**Proteins co-purifying with HA-tagged Mce4A from Mycobacterium smegmatis mc2155**

Mce transporters are multi-subunit systems that mycobacteria use to import lipids across their cell envelope. In Mycobacterium tuberculosis the Mce4 system takes up cholesterol. Each system pairs membrane-anchored Mce proteins that reach into the periplasm with YrbE permeases and an ATPase. Here an HA-tagged Mce4A subunit was pulled down with anti-HA antibody from M. smegmatis lysates and compared with an HA-only control to find its partners.

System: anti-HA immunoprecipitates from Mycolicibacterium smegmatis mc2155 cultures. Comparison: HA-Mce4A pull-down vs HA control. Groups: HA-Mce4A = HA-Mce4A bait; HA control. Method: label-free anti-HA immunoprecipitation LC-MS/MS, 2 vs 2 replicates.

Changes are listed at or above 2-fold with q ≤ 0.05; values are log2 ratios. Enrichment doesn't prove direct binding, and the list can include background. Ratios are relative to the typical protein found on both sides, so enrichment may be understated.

Of 1435 proteins tested, 49 were enriched.

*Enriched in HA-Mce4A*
Gene	Protein name	Log2 fold change
MSMEG_5898	Virulence factor Mce family protein	+9.5
MSMEG_5900	Virulence factor Mce family protein	+7.7
MSMEG_5899	Virulence factor Mce family protein	+7.1
MSMEG_5897	Virulence factor mce family protein	+5.3
MSMEG_5895	Virulence factor mce family protein	+4.9
MSMEG_0505	Probable sugar ABC transporter, substrate-binding protein, putative	+4.6
MSMEG_5896	Virulence factor Mce family protein	+4.6
MSMEG_0137	Virulence factor mce family protein	+3.3
MSMEG_0136	Virulence factor Mce family protein, putative	+2.7
MSMEG_5902	ABC transporter permease	+2.6
MSMEG_1683	Cytosine/purine/uracil/thiamine/allantoin permease family protein	+2.4
MSMEG_2359	Methionine synthase, vitamin-B12 independent	+2.4
MSMEG_0139	Mce-family protein mce1f	+2.3
MSMEG_5901	TrnB2 protein	+2.3
MSMEG_0771	Putative oxidoreductase YqjQ	+2.1
MSMEG_0418	Succinate dehydrogenase flavoprotein subunit	+2.1
ssuD	Nitrilotriacetate monooxygenase component A	+2.0
MSMEG_0417	Succinate dehydrogenase	+2.0
MSMEG_0422	Transferase	+1.9
MSMEG_2188	Integral membrane protein	+1.9
MSMEG_0235	Probable conserved membrane protein	+1.9
MSMEG_2680	Amino acid transporter	+1.6
MSMEG_1366	ABC transporter, ATP-binding protein	+1.6
MSMEG_2261	DUF1641 domain-containing protein	+1.6
MSMEG_2260	Putative transcriptional regulator	+1.5
MSMEG_5651	Transcriptional regulator, LuxR family protein	+1.5
MSMEG_0982	Immunogenic protein	+1.5
gap	Peptidoglycolipid exporter Gap	+1.5
MSMEG_0141	Probable conserved mce associated transmembrane protein	+1.5
putP	Sodium/proline symporter	+1.5
MSMEG_5317	DUF3060 domain-containing protein	+1.5
MSMEG_3059	Esterase	+1.5
MSMEG_3962	Lactate 2-monooxygenase	+1.4
MSMEG_0236	Putative conserved transmembrane protein	+1.4
hybC	Hydrogenase-2, large subunit	+1.4
lpqB	Lipoprotein LpqB	+1.4
MSMEG_5893	Mammalian cell entry protein	+1.3
MSMEG_5267	Glutaryl-CoA dehydrogenase	+1.3
MSMEG_5894	Mammalian cell entry protein	+1.3
MSMEG_1177	Cytosine/purines/uracil/thiamine/allantoin permease family protein	+1.2
MSMEG_3000	Metallopeptidase, zinc binding	+1.2
MSMEG_2610	Cobalt transport protein ATP-binding subunit	+1.2
MSMEG_5816	DoxX family protein	+1.2
MSMEG_4297	Diacylglycerol O-acyltransferase	+1.1
MSMEG_5304	Two-component sensor kinase	+1.1
hybA	Hydrogenase-2, small subunit	+1.1
ectB	Diaminobutyrate--2-oxoglutarate transaminase	+1.0
MSMEG_2619	Efflux protein	+1.0

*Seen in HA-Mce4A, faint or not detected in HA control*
Gene	Protein name	Replicates detected
MSMEG_5043	LprE protein	2/2

The most strongly enriched proteins are encoded in the Mce4 operon (MSMEG_5895 to MSMEG_5902), including the Mce4 family proteins and an ABC permease subunit, which fits a multiprotein Mce4 complex. Some Mce1 proteins (MSMEG_0136, MSMEG_0137, MSMEG_0139) and a Mce-associated membrane protein are also enriched, though far less strongly than the Mce4 family proteins. Other membrane proteins, such as succinate dehydrogenase subunits and several transporters, show modest enrichment and may be membrane proteins that co-purify nonspecifically rather than true partners.